Cacna1h, Voltage-dependent T-type calcium channel subunit alpha-1H, Mus musculus

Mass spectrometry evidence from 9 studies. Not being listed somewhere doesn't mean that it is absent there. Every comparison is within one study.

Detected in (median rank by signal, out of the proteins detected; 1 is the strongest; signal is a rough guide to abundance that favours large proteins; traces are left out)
* back skin dermis — rank 220 of 1900 (1 study)
* ear dermis — rank 300 of 2000 (1 study)
* CD8+ T cells — rank 4400 of 7700 (1 study)
* cortex — rank 4400 of 6700 (1 study)
* hippocampus — rank 4700 of 7600 (2 studies, 4000 to 5400)
* retina — rank 4800 of 7700 (1 study)
* striatum — rank 5400 of 8800 (1 study)

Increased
* early diplotene vs late pachytene spermatocytes [sorted male germ cells from mouse testis]: 4.9x (n=3)

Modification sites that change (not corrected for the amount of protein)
* S541 phosphorylation (O88427): 450 mOsm/l medium vs 350 mOsm/l control, both at 37 °C [quiescent primary lung fibroblasts from mice, grown to confluence in culture]: 2.2x higher (n=2)
* S541 phosphorylation (O88427): 32 °C vs 37 °C, both in 350 mOsm/l medium [quiescent primary lung fibroblasts from mice, grown to confluence in culture]: 1.7x lower (n=2)
* S767 phosphorylation (O88427): pilocarpine-induced status epilepticus vs mock treatment, both 24 h after, diazepam given to both [hippocampus of adult male C57BL/6N mice]: 1.4x higher (n=4)